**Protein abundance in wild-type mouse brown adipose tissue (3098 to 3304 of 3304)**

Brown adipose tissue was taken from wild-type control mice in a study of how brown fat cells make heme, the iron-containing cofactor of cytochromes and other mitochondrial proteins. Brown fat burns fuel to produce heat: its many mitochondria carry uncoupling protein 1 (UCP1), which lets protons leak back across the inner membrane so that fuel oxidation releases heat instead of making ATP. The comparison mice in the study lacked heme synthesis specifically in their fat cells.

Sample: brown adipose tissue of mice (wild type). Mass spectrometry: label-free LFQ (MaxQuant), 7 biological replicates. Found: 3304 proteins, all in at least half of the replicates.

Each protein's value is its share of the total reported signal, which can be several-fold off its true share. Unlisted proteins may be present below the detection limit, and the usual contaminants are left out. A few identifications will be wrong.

| gene name | protein id | description | share (ppm) | seen in |
| --- | --- | --- | --- | --- |
| Nup160 | Q9Z0W3 | Nuclear pore complex protein Nup160 | 11 | 7/7 |
| Ptpn23 | Q6PB44 | Tyrosine-protein phosphatase non-receptor type 23 | 11 | 7/7 |
| Gtpbp1 | O08582 | GTP-binding protein 1 | 11 | 4/7 |
| Hax1 | O35387 | HCLS1-associated protein X-1 | 11 | 5/7 |
| Mtarc1 | Q9CW42 | Mitochondrial amidoxime-reducing component 1 | 11 | 6/7 |
| Dis3 | Q9CSH3 | Exosome complex exonuclease RRP44 | 11 | 6/7 |
| Gnb4 | P29387 | Guanine nucleotide-binding protein subunit beta-4 | 11 | 4/7 |
| Cfp | P11680 | Properdin | 11 | 5/7 |
| Obscn | A2AAJ9 | Obscurin | 11 | 5/7 |
| Gnmt | Q9QXF8 | Glycine N-methyltransferase | 11 | 4/7 |
| Itih5 | Q8BJD1 | Inter-alpha-trypsin inhibitor heavy chain H5 | 11 | 5/7 |
| Rad21 | Q61550 | Double-strand-break repair protein rad21 homolog | 11 | 5/7 |
| Lrba | Q9ESE1 | Lipopolysaccharide-responsive and beige-like anchor protein | 11 | 6/7 |
| Srsf11 | Q3UIX4 | Serine and arginine-rich splicing factor 11 | 11 | 4/7 |
| Wars2 | Q9CYK1 | Tryptophan--tRNA ligase, mitochondrial | 11 | 5/7 |
| Snw1 | Q9CSN1 | SNW domain-containing protein 1 | 11 | 6/7 |
| Wdr37 | Q8CBE3 | WD repeat-containing protein 37 | 11 | 7/7 |
| Tigar | Q8BZA9 | Fructose-2,6-bisphosphatase TIGAR | 11 | 4/7 |
| Dera | Q91YP3 | Deoxyribose-phosphate aldolase | 11 | 7/7 |
| Lpgat1 | Q91YX5 | Acyl-CoA:lysophosphatidylglycerol acyltransferase 1 | 11 | 7/7 |
| Mark2 | Q05512 | Serine/threonine-protein kinase MARK2 | 11 | 5/7 |
| Abhd4 | Q8VD66 | (Lyso)-N-acylphosphatidylethanolamine lipase | 11 | 5/7 |
| Endod1 | Q8C522 | Endonuclease domain-containing 1 protein | 11 | 4/7 |
| Zbtb8os | Q505B7 | Protein archease | 11 | 4/7 |
| Agrn | A2ASQ1 | Agrin | 11 | 7/7 |
| Aaas | P58742 | Aladin | 11 | 4/7 |
| Psat1 | Q99K85 | Phosphoserine aminotransferase | 11 | 6/7 |
| Commd1 | Q8K4M5 | COMM domain-containing protein 1 | 11 | 5/7 |
| Necap2 | Q9D1J1 | Adaptin ear-binding coat-associated protein 2 | 11 | 5/7 |
| Gcat | O88986 | 2-amino-3-ketobutyrate coenzyme A ligase, mitochondrial | 11 | 4/7 |
| Grcc10 | O35127 | Protein C10 | 11 | 6/7 |
| Exoc1 | Q8R3S6 | Exocyst complex component 1 | 10 | 4/7 |
| Stx17 | Q9D0I4 | Syntaxin-17 | 10 | 4/7 |
| Ptpn1 | P35821 | Tyrosine-protein phosphatase non-receptor type 1 | 10 | 5/7 |
| Fermt3 | Q8K1B8 | Fermitin family homolog 3 | 10 | 6/7 |
| Tmem135 | Q9CYV5 | Transmembrane protein 135 | 10 | 7/7 |
| Pds5a | Q6A026 | Sister chromatid cohesion protein PDS5 homolog A | 10 | 7/7 |
| B3gat3 | P58158 | Galactosylgalactosylxylosylprotein 3-beta-glucuronosyltransferase 3 | 10 | 6/7 |
| Sec62 | Q8BU14 | Translocation protein SEC62 | 10 | 4/7 |
| Fmr1 | P35922 | Fragile X messenger ribonucleoprotein 1 | 10 | 7/7 |
| Dock7 | Q8R1A4 | Dedicator of cytokinesis protein 7 | 10 | 4/7 |
| Plcg1 | Q62077 | 1-phosphatidylinositol 4,5-bisphosphate phosphodiesterase gamma-1 | 10 | 5/7 |
| Fbxo22 | Q78JE5 | F-box only protein 22 | 10 | 5/7 |
| Hdgfl3 | Q9JMG7 | Hepatoma-derived growth factor-related protein 3 | 10 | 4/7 |
| Drap1 | Q9D6N5 | Dr1-associated corepressor | 10 | 5/7 |
| Esrra | O08580 | Steroid hormone receptor ERR1 | 10 | 6/7 |
| Cyp51a1 | Q8K0C4 | Lanosterol 14-alpha demethylase | 10 | 7/7 |
| Tor1a | Q9ER39 | Torsin-1A | 10 | 5/7 |
| Srpra | Q9DBG7 | Signal recognition particle receptor subunit alpha | 10 | 6/7 |
| Exoc5 | Q3TPX4 | Exocyst complex component 5 | 10 | 5/7 |
| Klc4 | Q9DBS5 | Kinesin light chain 4 | 9.9 | 5/7 |
| Prpf6 | Q91YR7 | Pre-mRNA-processing factor 6 | 9.9 | 7/7 |
| Mia2 | Q91ZV0 | Melanoma inhibitory activity protein 2 | 9.9 | 6/7 |
| Ppp1r8 | Q8R3G1 | Nuclear inhibitor of protein phosphatase 1 | 9.9 | 4/7 |
| Ppp3cb | P48453 | Serine/threonine-protein phosphatase 2B catalytic subunit beta isoform | 9.9 | 5/7 |
| Gvin1 | Q80SU7 | Interferon-induced very large GTPase 1 | 9.8 | 7/7 |
| Pofut2 | Q8VHI3 | GDP-fucose protein O-fucosyltransferase 2 | 9.8 | 5/7 |
| Niban2 | Q8R1F1 | Protein Niban 2 | 9.7 | 7/7 |
| Thoc2 | B1AZI6 | THO complex subunit 2 | 9.7 | 7/7 |
| Gusb | P12265 | Beta-glucuronidase | 9.6 | 5/7 |
| Mindy2 | Q6PDI6 | Ubiquitin carboxyl-terminal hydrolase MINDY-2 | 9.6 | 7/7 |
| Tars3 | Q8BLY2 | Threonine--tRNA ligase 2, cytoplasmic | 9.6 | 7/7 |
| Syn2 | Q64332 | Synapsin-2 | 9.6 | 5/7 |
| Raver1 | Q9CW46 | Ribonucleoprotein PTB-binding 1 | 9.6 | 4/7 |
| Cpt1a | P97742 | Carnitine O-palmitoyltransferase 1, liver isoform | 9.5 | 7/7 |
| Stk3 | Q9JI10 | Serine/threonine-protein kinase 3 | 9.5 | 5/7 |
| Ube2g1 | P62254 | Ubiquitin-conjugating enzyme E2 G1 | 9.5 | 4/7 |
| Dpp7 | Q9ET22 | Dipeptidyl peptidase 2 | 9.4 | 5/7 |
| Lmcd1 | Q8VEE1 | LIM and cysteine-rich domains protein 1 | 9.4 | 5/7 |
| Slc29a1 | Q9JIM1 | Equilibrative nucleoside transporter 1 | 9.4 | 4/7 |
| C5 | P06684 | Complement C5 | 9.4 | 5/7 |
| Abcg2 | Q7TMS5 | Broad substrate specificity ATP-binding cassette transporter ABCG2 | 9.4 | 4/7 |
| C1qtnf9 | Q4ZJN1 | Complement C1q and tumor necrosis factor-related protein 9 | 9.4 | 4/7 |
| Ghdc | Q99J23 | GH3 domain-containing protein | 9.4 | 5/7 |
| Slc25a24 | Q8BMD8 | Mitochondrial adenyl nucleotide antiporter SLC25A24 | 9.3 | 4/7 |
| Nrbp1 | Q99J45 | Nuclear receptor-binding protein | 9.3 | 6/7 |
| Synpo2 | Q91YE8 | Synaptopodin-2 | 9.2 | 5/7 |
| Ythdf2 | Q91YT7 | YTH domain-containing family protein 2 | 9.1 | 5/7 |
| Use1 | Q9CQ56 | Vesicle transport protein USE1 | 9.1 | 5/7 |
| Vps35l | Q8BWQ6 | VPS35 endosomal protein-sorting factor-like | 9.1 | 5/7 |
| Atxn2l | Q7TQH0 | Ataxin-2-like protein | 9.1 | 5/7 |
| Paip1 | Q8VE62 | Polyadenylate-binding protein-interacting protein 1 | 9.1 | 5/7 |
| Thoc6 | Q5U4D9 | THO complex subunit 6 homolog | 9.1 | 5/7 |
| Prorsd1 | Q9D820 | Prolyl-tRNA synthetase associated domain-containing protein 1 | 9 | 4/7 |
| Thnsl1 | Q8BH55 | Threonine synthase-like 1 | 8.9 | 7/7 |
| H2-Aa | P14434 | H-2 class II histocompatibility antigen, A-B alpha chain | 8.8 | 4/7 |
| Tbl1x | Q9QXE7 | F-box-like/WD repeat-containing protein TBL1X | 8.8 | 4/7 |
| Pgm5 | Q8BZF8 | Phosphoglucomutase-like protein 5 | 8.7 | 7/7 |
| Erbin | Q80TH2 | Erbin | 8.7 | 5/7 |
| Stxbp1 | O08599 | Syntaxin-binding protein 1 | 8.7 | 5/7 |
| Azgp1 | Q64726 | Zinc-alpha-2-glycoprotein | 8.6 | 4/7 |
| Agt | P11859 | Angiotensinogen | 8.5 | 4/7 |
| Rela | Q04207 | Transcription factor p65 | 8.5 | 4/7 |
| Pde8a | O88502 | High affinity cAMP-specific and IBMX-insensitive 3',5'-cyclic phosphodiesterase 8A | 8.5 | 4/7 |
| Cth | Q8VCN5 | Cystathionine gamma-lyase | 8.5 | 5/7 |
| Tfb1m | Q8JZM0 | Dimethyladenosine transferase 1, mitochondrial | 8.4 | 5/7 |
| Gbp5 | Q8CFB4 | Guanylate-binding protein 5 | 8.3 | 5/7 |
| Cmas | Q99KK2 | N-acylneuraminate cytidylyltransferase | 8.3 | 4/7 |
| Iigp1 | Q9QZ85 | Interferon-inducible GTPase 1 | 8.2 | 4/7 |
| Slc25a15 | Q9WVD5 | Mitochondrial ornithine transporter 1 | 8.2 | 4/7 |
| Hdac6 | Q9Z2V5 | Protein deacetylase HDAC6 | 8.1 | 5/7 |
| Dhx36 | Q8VHK9 | ATP-dependent DNA/RNA helicase DHX36 | 8.1 | 5/7 |
| Myct1 | Q8R411 | Myc target protein 1 | 8.1 | 4/7 |
| Casp3 | P70677 | Caspase-3 | 8.1 | 4/7 |
| Uba7 | Q9DBK7 | Ubiquitin-like modifier-activating enzyme 7 | 8.1 | 5/7 |
| Nup107 | Q8BH74 | Nuclear pore complex protein Nup107 | 8 | 5/7 |
| Ik | Q9Z1M8 | Protein Red | 8 | 5/7 |
| Eef1akmt1 | Q9CY45 | EEF1A lysine methyltransferase 1 | 8 | 5/7 |
| Angel2 | Q8K1C0 | Protein angel homolog 2 | 8 | 5/7 |
| Htt | P42859 | Huntingtin | 8 | 6/7 |
| Ppp6r1 | Q7TSI3 | Serine/threonine-protein phosphatase 6 regulatory subunit 1 | 8 | 4/7 |
| Usp24 | B1AY13 | Ubiquitin carboxyl-terminal hydrolase 24 | 7.9 | 5/7 |
| Rab22a | P35285 | Ras-related protein Rab-22A | 7.8 | 4/7 |
| Mia3 | Q8BI84 | Transport and Golgi organization protein 1 homolog | 7.8 | 4/7 |
| Nek7/Nek6 | Q9ES74 | Serine/threonine-protein kinase Nek7 | 7.8 | 5/7 |
| Kbtbd11 | Q8BNW9 | Kelch repeat and BTB domain-containing protein 11 | 7.8 | 5/7 |
| Dbh | Q64237 | Dopamine beta-hydroxylase | 7.8 | 5/7 |
| Gpld1 | O70362 | Phosphatidylinositol-glycan-specific phospholipase D | 7.8 | 5/7 |
| Cbx5 | Q61686 | Chromobox protein homolog 5 | 7.7 | 4/7 |
| Epn2 | Q8CHU3 | Epsin-2 | 7.7 | 4/7 |
| Relch | Q148V7 | RAB11-binding protein RELCH | 7.7 | 6/7 |
| Mfge8 | P21956 | Lactadherin | 7.6 | 4/7 |
| Cdk4 | P30285 | Cyclin-dependent kinase 4 | 7.5 | 4/7 |
| Dhrs13 | Q5SS80 | Dehydrogenase/reductase SDR family member 13 | 7.5 | 6/7 |
| Trim25 | Q61510 | E3 ubiquitin/ISG15 ligase TRIM25 | 7.5 | 5/7 |
| Sh3gl1 | Q62419 | Endophilin-A2 | 7.5 | 4/7 |
| Cops7b | Q8BV13 | COP9 signalosome complex subunit 7b | 7.5 | 6/7 |
| Tnni1 | Q9WUZ5 | Troponin I, slow skeletal muscle | 7.4 | 4/7 |
| Fggy | A2AJL3 | FGGY carbohydrate kinase domain-containing protein | 7.4 | 5/7 |
| P4ha1 | Q60715 | Prolyl 4-hydroxylase subunit alpha-1 | 7.3 | 4/7 |
| Slc44a2 | Q8BY89 | Choline transporter-like protein 2 | 7.3 | 4/7 |
| Ifi211 | P0DOV1 | Interferon-activable protein 211 | 7.2 | 4/7 |
| Raf1 | Q99N57 | RAF proto-oncogene serine/threonine-protein kinase | 7.2 | 6/7 |
| Fntb | Q8K2I1 | Protein farnesyltransferase subunit beta | 7.1 | 5/7 |
| Herc4 | Q6PAV2 | Probable E3 ubiquitin-protein ligase HERC4 | 7.1 | 4/7 |
| Stradb | Q8K4T3 | STE20-related kinase adapter protein beta | 7.1 | 5/7 |
| Abcb1a/Abcb1b | P21447 | ATP-dependent translocase ABCB1 | 7.1 | 5/7 |
| Cnot1 | Q6ZQ08 | CCR4-NOT transcription complex subunit 1 | 7.1 | 4/7 |
| Stx5 | Q8K1E0 | Syntaxin-5 | 7 | 4/7 |
| Trappc9 | Q3U0M1 | Trafficking protein particle complex subunit 9 | 7 | 4/7 |
| Lemd2 | Q6DVA0 | LEM domain-containing protein 2 | 7 | 4/7 |
| Akap8 | Q9DBR0 | A-kinase anchor protein 8 | 7 | 4/7 |
| Fcho2 | Q3UQN2 | F-BAR domain only protein 2 | 6.9 | 4/7 |
| Vwa1 | Q8R2Z5 | von Willebrand factor A domain-containing protein 1 | 6.9 | 4/7 |
| Gabpa | Q00422 | GA-binding protein alpha chain | 6.9 | 4/7 |
| Fip1l1 | Q9D824 | Pre-mRNA 3'-end-processing factor FIP1 | 6.9 | 4/7 |
| Stat6 | P52633 | Signal transducer and transcription activator 6 | 6.8 | 4/7 |
| Wasl | Q91YD9 | Actin nucleation-promoting factor WASL | 6.8 | 4/7 |
| Pdss2 | Q33DR3 | All trans-polyprenyl-diphosphate synthase PDSS2 | 6.8 | 7/7 |
| Inppl1 | Q6P549 | Phosphatidylinositol 3,4,5-trisphosphate 5-phosphatase 2 | 6.7 | 4/7 |
| Ugt1a6 | Q64435 | UDP-glucuronosyltransferase 1A6 | 6.7 | 4/7 |
| H2-Ab1 | P14483 | H-2 class II histocompatibility antigen, A beta chain | 6.6 | 4/7 |
| Lrrc8a | Q80WG5 | Volume-regulated anion channel subunit LRRC8A | 6.6 | 5/7 |
| Pacsin3 | Q99JB8 | Protein kinase C and casein kinase II substrate protein 3 | 6.6 | 4/7 |
| Casq2 | O09161 | Calsequestrin-2 | 6.6 | 5/7 |
| Ncam1 | P13595 | Neural cell adhesion molecule 1 | 6.5 | 4/7 |
| Klkb1 | P26262 | Plasma kallikrein | 6.5 | 4/7 |
| Lipt2 | Q9D009 | Octanoyl-[acyl-carrier-protein]:protein N-octanoyltransferase LIPT2, mitochondrial | 6.4 | 4/7 |
| Jak1 | P52332 | Tyrosine-protein kinase JAK1 | 6.4 | 5/7 |
| Snapin | Q9Z266 | SNARE-associated protein Snapin | 6.4 | 4/7 |
| Ebf3/Ebf4 | O08791 | Transcription factor COE3 | 6.4 | 4/7 |
| Pklr | P53657 | Pyruvate kinase PKLR | 6.3 | 4/7 |
| Gucy1a1 | Q9ERL9 | Guanylate cyclase soluble subunit alpha-1 | 6.3 | 5/7 |
| Rftn1 | Q6A0D4 | Raftlin | 6.3 | 5/7 |
| Bccip | Q9CWI3 | BRCA2 and CDKN1A-interacting protein | 6.3 | 4/7 |
| Swap70 | Q6A028 | Switch-associated protein 70 | 6.1 | 5/7 |
| Ccdc69 | Q3TCJ8 | Coiled-coil domain-containing protein 69 | 6.1 | 4/7 |
| Sik2 | Q8CFH6 | Serine/threonine-protein kinase SIK2 | 6.1 | 4/7 |
| Csk | P41241 | Tyrosine-protein kinase CSK | 6.1 | 4/7 |
| Inf2 | Q0GNC1 | Inverted formin-2 | 6 | 6/7 |
| Rps6ka5 | Q8C050 | Ribosomal protein S6 kinase alpha-5 | 5.9 | 4/7 |
| Smarca4 | Q3TKT4 | SWI/SNF-related matrix-associated actin-dependent regulator of chromatin subfamily A member 4 | 5.9 | 4/7 |
| Tbce | Q8CIV8 | Tubulin-specific chaperone E | 5.9 | 4/7 |
| Egln1 | Q91YE3 | Egl nine homolog 1 | 5.7 | 4/7 |
| Ctcf | Q61164 | Transcriptional repressor CTCF | 5.7 | 6/7 |
| Mios | Q8VE19 | GATOR2 complex protein MIOS | 5.7 | 4/7 |
| Apob | E9Q414 | Apolipoprotein B-100 | 5.6 | 6/7 |
| Cyp4f16 | Q99N17 | Cytochrome P450 CYP4F16 | 5.6 | 5/7 |
| Snap47 | Q8R570 | Synaptosomal-associated protein 47 | 5.6 | 4/7 |
| Itfg1 | Q99KW9 | T-cell immunomodulatory protein | 5.6 | 5/7 |
| Lrrfip2 | Q91WK0 | Leucine-rich repeat flightless-interacting protein 2 | 5.6 | 4/7 |
| Bsdc1 | Q80Y55 | BSD domain-containing protein 1 | 5.5 | 4/7 |
| Fitm1 | Q91V79 | Fat storage-inducing transmembrane protein 1 | 5.5 | 4/7 |
| Yipf6 | Q8BR70 | Protein YIPF6 | 5.5 | 4/7 |
| Adcy6 | Q01341 | Adenylate cyclase type 6 | 5.5 | 4/7 |
| Nceh1 | Q8BLF1 | Neutral cholesterol ester hydrolase 1 | 5.4 | 4/7 |
| Col14a1 | Q80X19 | Collagen alpha-1(XIV) chain | 5.4 | 5/7 |
| Anks1a | P59672 | Ankyrin repeat and SAM domain-containing protein 1A | 5.2 | 4/7 |
| Cherp | Q8CGZ0 | Calcium homeostasis endoplasmic reticulum protein | 5.1 | 4/7 |
| Map1s | Q8C052 | Microtubule-associated protein 1S | 5.1 | 4/7 |
| Kpna1 | Q60960 | Importin subunit alpha-5 | 5.1 | 4/7 |
| Cog7 | Q3UM29 | Conserved oligomeric Golgi complex subunit 7 | 5 | 4/7 |
| Pdf | S4R2K0 | Peptide deformylase, mitochondrial | 5 | 4/7 |
| Dock1 | Q8BUR4 | Dedicator of cytokinesis protein 1 | 4.9 | 4/7 |
| Mbnl2 | Q8C181 | Muscleblind-like protein 2 | 4.8 | 4/7 |
| Vps51 | Q3UVL4 | Vacuolar protein sorting-associated protein 51 homolog | 4.7 | 4/7 |
| Sipa1 | P46062 | Signal-induced proliferation-associated protein 1 | 4.5 | 4/7 |
| RO60 | O08848 | RNA-binding protein Ro60 | 4.4 | 4/7 |
| Dhps | Q3TXU5 | Deoxyhypusine synthase | 4.4 | 4/7 |
| Nelfb | Q8C4Y3 | Negative elongation factor B | 4.4 | 4/7 |
| Fto | Q8BGW1 | Alpha-ketoglutarate-dependent dioxygenase FTO | 4.3 | 4/7 |
| Abcc4 | E9Q236 | ATP-binding cassette sub-family C member 4 | 4 | 4/7 |
| Micu3 | Q9CTY5 | Calcium uptake protein 3, mitochondrial | 3.6 | 5/7 |
| Dop1b | Q3UHQ6 | Protein DOP1B | 3.3 | 5/7 |
| Malsu1 | Q9CWV0 | Mitochondrial assembly of ribosomal large subunit protein 1 | 2.7 | 4/7 |
| Dmd | P11531 | Dystrophin | 1.5 | 5/7 |
| Myom3 | A2ABU4 | Myomesin-3 | 1.5 | 4/7 |